== Trypanosoma cruzi glycerol kinase (TCDM_00189) [V5BY50] ==

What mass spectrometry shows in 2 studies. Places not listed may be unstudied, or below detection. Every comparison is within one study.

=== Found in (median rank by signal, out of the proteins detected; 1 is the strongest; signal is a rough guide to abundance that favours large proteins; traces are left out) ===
• cultured cells  #980 of 3400 (2 studies, 680 to 1300)
• cultured cells (Trypanosoma cruzi with Rattus norvegicus)  #950 of 3100 (1 study)

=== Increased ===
• Trypanosoma cruzi Sylvio X10 metacyclic trypomastigotes purified from culture vs Trypanosoma cruzi Sylvio X10 epimastigotes from axenic culture; metacyclic trypomastigotes vs epimastigotes: 1.5x (n=4)
• Trypanosoma cruzi Sylvio X10 amastigotes purified from infected H9-C2 cardiomyocyte cultures vs Trypanosoma cruzi Sylvio X10 epimastigotes from axenic culture; amastigotes vs epimastigotes: 1.6x (n=4)

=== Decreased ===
• Trypanosoma cruzi Sylvio X10 cell culture-derived trypomastigotes from infected H9-C2 cardiomyocyte cultures vs Trypanosoma cruzi Sylvio X10 epimastigotes from axenic culture; cell-derived trypomastigotes vs epimastigotes: 1.5x (n=4)